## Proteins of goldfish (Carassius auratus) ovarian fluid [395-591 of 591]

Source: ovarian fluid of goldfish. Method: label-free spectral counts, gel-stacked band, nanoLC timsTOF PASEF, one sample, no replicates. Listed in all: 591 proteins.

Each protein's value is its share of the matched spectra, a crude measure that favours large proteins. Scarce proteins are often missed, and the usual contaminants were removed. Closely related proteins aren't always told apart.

rank,gene_or_accession,description,abundance (%)
395,XP_026080166.1,creatine kinase B-type isoform X2,0.031
396,XP_026136490.1,saxitoxin and tetrodotoxin-binding protein 1-like,0.031
397,XP_026111888.1,ladderlectin-like,0.031
398,XP_026137058.1,uncharacterized protein LOC113114360 isoform X1,0.031
399,XP_026068109.1,complement C3-like,0.031
400,XP_026061266.1,ubiquitin isoform X1,0.031
401,XP_026066894.1,ependymin-1,0.031
402,XP_026069122.1,actin-related protein 2/3 complex subunit 4-like,0.031
403,XP_026135253.1,SLAM family member 5-like,0.031
404,XP_026136886.1,neuroblast differentiation-associated protein AHNAK-like isoform X1,0.031
405,XP_026074057.1,tumor necrosis factor-inducible gene 6 protein-like,0.031
406,XP_026145178.1,semaphorin-6D-like,0.031
407,XP_026136752.1,EGF-containing fibulin-like extracellular matrix protein 2,0.031
408,XP_026131804.1,vinculin isoform X1,0.031
409,XP_026114358.1,pentraxin fusion protein-like isoform X2,0.031
410,XP_026081133.1,SPARC-like,0.031
411,XP_026052901.1,carboxypeptidase N subunit 2-like isoform X1,0.031
412,XP_026063020.1,WAP four-disulfide core domain protein 18-like,0.031
413,XP_026092050.1,GPI-anchored CFEM domain protein A-like isoform X1,0.031
414,XP_026060823.1,putative leucine-rich repeat-containing protein DDB_G0290503,0.031
415,XP_026069656.1,gelsolin-like,0.031
416,XP_026084523.1,nectin-2-like,0.031
417,XP_026110746.1,"N-acetyllactosaminide beta-1,3-N-acetylglucosaminyltransferase 2-like",0.031
418,XP_026111746.1,transaldolase-like,0.031
419,XP_026125824.1,glutathione S-transferase theta-1-like,0.031
420,XP_026144293.1,semaphorin-4A-like,0.031
421,XP_026059586.1,synaptic vesicle membrane protein VAT-1 homolog,0.031
422,XP_026051510.1,pigment epithelium-derived factor,0.031
423,XP_026050912.1,proteasome subunit alpha type-7,0.031
424,XP_026068804.1,14-3-3 protein beta/alpha-A,0.031
425,XP_026127045.1,"putative all-trans-retinol 13,14-reductase",0.031
426,XP_026058159.1,proteasome subunit alpha type-4,0.031
427,XP_026060819.1,zona pellucida sperm-binding protein 3-like,0.031
428,XP_026082199.1,14-3-3 protein epsilon-like isoform X1,0.031
429,XP_026066830.1,corticosteroid-binding globulin-like,0.031
430,XP_026084118.1,T-complex protein 1 subunit delta-like,0.031
431,XP_026094983.1,annexin A2-like,0.031
432,XP_026138108.1,creatine kinase M-type-like,0.031
433,XP_026098609.1,ectonucleotide pyrophosphatase/phosphodiesterase family member 2-like isoform X1,0.031
434,XP_026118561.1,inhibin alpha chain isoform X1,0.031
435,XP_026117976.1,mediator of RNA polymerase II transcription subunit 15-like,0.025
436,XP_026103521.1,galactose-specific lectin nattectin-like,0.025
437,XP_026106615.1,SLAM family member 9-like,0.025
438,XP_026116950.1,uncharacterized protein LOC113095791 isoform X1,0.025
439,XP_026068679.1,phospholipid transfer protein-like,0.025
440,XP_026139556.1,collagen alpha-6(VI) chain-like isoform X1,0.025
441,XP_026146667.1,leucine-rich alpha-2-glycoprotein-like,0.025
442,XP_026089931.1,T-complex protein 1 subunit zeta,0.025
443,XP_026090904.1,"peroxiredoxin-5, mitochondrial-like",0.025
444,XP_026077411.1,proteasome subunit alpha type-5,0.025
445,XP_026089310.1,desmocollin-3-like isoform X1,0.025
446,XP_026137750.1,alpha-2-antiplasmin-like,0.025
447,XP_026075090.1,L-cystatin-like,0.025
448,XP_026073032.1,rho GDP-dissociation inhibitor 1-like,0.025
449,XP_026062305.1,septin-2B-like isoform X1,0.025
450,XP_026057185.1,actin-related protein 2/3 complex subunit 1B-like,0.025
451,XP_026055353.1,"nascent polypeptide-associated complex subunit alpha, muscle-specific form-like isoform X1",0.025
452,XP_026052764.1,vitelline membrane outer layer protein 1-like,0.025
453,XP_026066443.1,alpha-2-macroglobulin-like protein 1,0.025
454,XP_026084038.1,apolipoprotein A-I-like,0.025
455,XP_026109132.1,hepatocyte growth factor-like protein,0.025
456,XP_026051134.1,phosphoglycerate kinase 1-like,0.025
457,XP_026075446.1,apomucin-like isoform X1,0.025
458,XP_026089456.1,creatine kinase B-type-like,0.025
459,XP_026054068.1,granzyme E-like isoform X1,0.025
460,XP_026072357.1,dnaJ homolog subfamily C member 3-like,0.025
461,XP_026066207.1,ATP-dependent RNA helicase DDX39A,0.025
462,XP_026145500.1,tetranectin-like,0.025
463,XP_026129646.1,ladderlectin-like,0.025
464,XP_026125849.1,annexin A5-like,0.025
465,XP_026119375.1,"collagen alpha-3(VI) chain-like, partial",0.025
466,XP_026112705.1,transcobalamin-2-like,0.025
467,XP_026099965.1,putative aminopeptidase W07G4.4,0.025
468,XP_026096382.1,peroxiredoxin-4-like,0.025
469,XP_026093154.1,complement receptor type 1-like,0.025
470,XP_026092096.1,dystroglycan-like,0.025
471,XP_026075664.1,CD166 antigen homolog A-like isoform X1,0.025
472,XP_026073249.1,actin-related protein 2/3 complex subunit 2-like,0.025
473,XP_026138192.1,alpha-2-macroglobulin-like,0.025
474,XP_026072091.1,eukaryotic initiation factor 4A-I,0.025
475,XP_026071290.1,T-complex protein 1 subunit eta-like,0.025
476,XP_026107033.1,zona pellucida sperm-binding protein 3-like,0.025
477,XP_026065884.1,T-complex protein 1 subunit beta-like,0.025
478,XP_026061934.1,adseverin-like,0.025
479,XP_026061601.1,tenascin-R-like isoform X1,0.025
480,XP_026061291.1,calreticulin-like,0.025
481,XP_026060641.1,vitamin K-dependent protein S-like,0.025
482,XP_026058856.1,uncharacterized protein LOC113043586,0.025
483,XP_026056199.1,immunoglobulin kappa light chain-like,0.025
484,XP_026053593.1,EGF-containing fibulin-like extracellular matrix protein 1 isoform X1,0.025
485,XP_026053340.1,hyaluronan and proteoglycan link protein 4-like,0.025
486,XP_026085485.1,14-3-3 protein zeta/delta,0.025
487,XP_026051027.1,uncharacterized protein LOC113037922,0.025
488,XP_026132132.1,cold-inducible RNA-binding protein-like,0.025
489,XP_026138266.1,CD166 antigen homolog A-like isoform X1,0.025
490,XP_026081349.1,cofilin-2-like,0.025
491,XP_026078129.1,metalloproteinase inhibitor 2-like,0.025
492,XP_026121805.1,hepatocyte growth factor-like protein,0.025
493,XP_026086395.1,inter-alpha-trypsin inhibitor heavy chain H2,0.025
494,XP_026122033.1,sodium-coupled monocarboxylate transporter 1,0.025
495,XP_026093353.1,lipocalin-like isoform X1,0.025
496,XP_026057588.1,protein kinase C-binding protein NELL2-like,0.025
497,XP_026061751.1,carbonic anhydrase,0.025
498,XP_026066452.1,long-chain-fatty-acid--CoA ligase 4-like,0.025
499,XP_026084057.1,14-3-3 protein beta/alpha-A-like,0.025
500,XP_026080255.1,"3-hydroxyanthranilate 3,4-dioxygenase",0.025
501,XP_026119134.1,uncharacterized protein LOC113098320,0.025
502,XP_026081213.1,elongation factor 1-gamma-like,0.025
503,XP_026119412.1,NAD(P)H dehydrogenase [quinone] 1-like,0.025
504,XP_026140299.1,triosephosphate isomerase B isoform X1,0.025
505,XP_026111340.1,4-hydroxyphenylpyruvate dioxygenase,0.025
506,XP_026088980.1,peroxiredoxin-6-like,0.025
507,XP_026081962.1,alpha-2-macroglobulin-like protein 1,0.025
508,XP_026061898.1,receptor-type tyrosine-protein phosphatase F isoform X1,0.019
509,XP_026060879.1,cerebellin-2-like,0.019
510,XP_026056238.1,glycine--tRNA ligase,0.019
511,XP_026056147.1,profilin-1-like,0.019
512,XP_026055782.1,tumor necrosis factor receptor superfamily member 9-like,0.019
513,XP_026055229.1,"keratin, type I cytoskeletal 18",0.019
514,XP_026053503.1,small serum protein 2-like isoform X1,0.019
515,XP_026053037.1,F-actin-capping protein subunit beta isoform X1,0.019
516,XP_026128037.1,fibronectin-like isoform X1,0.019
517,XP_026057073.1,apolipoprotein D-like,0.019
518,XP_026134000.1,inorganic pyrophosphatase-like,0.019
519,XP_026133111.1,serine protease 33-like isoform X1,0.019
520,XP_026113129.1,"fatty acid-binding protein, brain-like",0.019
521,XP_026132803.1,macrophage-capping protein-like,0.019
522,XP_026135312.1,trypsin inhibitor ClTI-1-like,0.019
523,XP_026121105.1,histone-binding protein N1/N2-like isoform X1,0.019
524,XP_026120779.1,uncharacterized protein LOC113100124,0.019
525,XP_026116315.1,"mannosyl-oligosaccharide 1,2-alpha-mannosidase IA-like",0.019
526,XP_026111981.1,"major histocompatibility complex class I-related gene protein-like, partial",0.019
527,XP_026111304.1,three finger toxin MALT0052C-like,0.019
528,XP_026108603.1,betaine--homocysteine S-methyltransferase 1-like,0.019
529,XP_026100100.1,putative per-hexamer repeat protein 5 isoform X1,0.019
530,XP_026099293.1,uncharacterized protein LOC113070271,0.019
531,XP_026090757.1,complement C1q subcomponent subunit A-like,0.019
532,XP_026088272.1,biotinidase-like,0.019
533,XP_026082655.1,40S ribosomal protein S5,0.019
534,XP_026080551.1,proteasome subunit beta type-1-A,0.019
535,XP_026075751.1,"malate dehydrogenase, mitochondrial-like",0.019
536,XP_026074877.1,annexin A6-like,0.019
537,XP_026071700.1,mitochondrial enolase superfamily member 1,0.019
538,XP_026071042.1,chymotrypsin B-like,0.019
539,XP_026069363.1,cell wall protein IFF6-like,0.019
540,XP_026068624.1,eukaryotic translation initiation factor 3 subunit B-like,0.019
541,XP_026068218.1,serine/threonine-protein phosphatase 2A 65 kDa regulatory subunit A beta isoform,0.019
542,XP_026064680.1,mucin-2-like,0.019
543,XP_026062190.1,collagen alpha-1(XI) chain-like,0.019
544,XP_026136720.1,glypican-6-like,0.019
545,XP_026140846.1,apolipoprotein C-I,0.019
546,XP_026143134.1,cathepsin D,0.019
547,XP_026143847.1,trehalase-like isoform X1,0.019
548,XP_026125787.1,DBH-like monooxygenase protein 2 homolog,0.019
549,XP_026059056.1,phosphatidylcholine-sterol acyltransferase,0.019
550,XP_026146763.1,14-3-3 protein zeta-like,0.019
551,XP_026059389.1,zona pellucida sperm-binding protein 3-like isoform X1,0.019
552,XP_026078929.1,mucin-17-like,0.019
553,XP_026073715.1,"60 kDa heat shock protein, mitochondrial-like",0.019
554,XP_026070623.1,protocadherin alpha-4-like,0.019
555,XP_026069410.1,phosphoglucomutase-1-like,0.019
556,XP_026063346.1,low-density lipoprotein receptor-like isoform X1,0.019
557,XP_026063039.1,apolipoprotein D-like,0.019
558,XP_026063029.1,coronin-1A-like,0.019
559,XP_026060800.1,complement C1q tumor necrosis factor-related protein 6-like,0.019
560,XP_026059337.1,peroxiredoxin-1-like,0.019
561,XP_026099862.1,14-3-3 protein beta/alpha-B,0.019
562,XP_026055828.1,"6-phosphogluconate dehydrogenase, decarboxylating-like",0.019
563,XP_026052346.1,glutaredoxin-1,0.019
564,XP_026051797.1,peptidyl-prolyl cis-trans isomerase FKBP2-like,0.019
565,XP_026123945.1,cadherin-1-like,0.019
566,XP_026064516.1,"2',3'-cyclic-nucleotide 3'-phosphodiesterase-like",0.019
567,XP_026058874.1,L-lactate dehydrogenase A chain,0.019
568,XP_026094861.1,protein disulfide-isomerase A3-like,0.019
569,XP_026088611.1,apolipoprotein B-100-like,0.019
570,XP_026078955.1,serine protease 33-like,0.019
571,XP_026079417.1,phosphoglycerate mutase 1,0.019
572,XP_026089214.1,pendrin-like,0.019
573,XP_026099008.1,fructose-bisphosphate aldolase C-like,0.019
574,XP_026058140.1,peptidyl-prolyl cis-trans isomerase B-like isoform X2,0.019
575,XP_026058249.1,carboxypeptidase A1-like,0.019
576,XP_026141569.1,cathepsin B-like,0.019
577,XP_026063827.1,"malate dehydrogenase, cytoplasmic-like isoform X1",0.019
578,XP_026058321.1,EGF-like repeat and discoidin I-like domain-containing protein 3 isoform X1,0.019
579,XP_026096241.1,rab GDP dissociation inhibitor beta-like,0.019
580,XP_026107039.1,zona pellucida sperm-binding protein 3-like,0.019
581,XP_026103255.1,heat shock cognate 71 kDa protein-like,0.019
582,XP_026145133.1,ectonucleotide pyrophosphatase/phosphodiesterase family member 2-like isoform X1,0.019
583,XP_026097920.1,filamin-A-like,0.019
584,XP_026145762.1,cytosolic non-specific dipeptidase-like,0.019
585,XP_026144132.1,chloride intracellular channel protein 1-like,0.019
586,XP_026140884.1,mannan-binding lectin serine protease 2-like,0.019
587,XP_026124106.1,extracellular superoxide dismutase,0.019
588,XP_026117681.1,collectin-11-like isoform X1,0.019
589,XP_026111286.1,adenylate kinase isoenzyme 1-like isoform X1,0.019
590,XP_026101759.1,arylsulfatase A-like,0.019
591,XP_026145985.1,endonuclease domain-containing 1 protein-like,0.019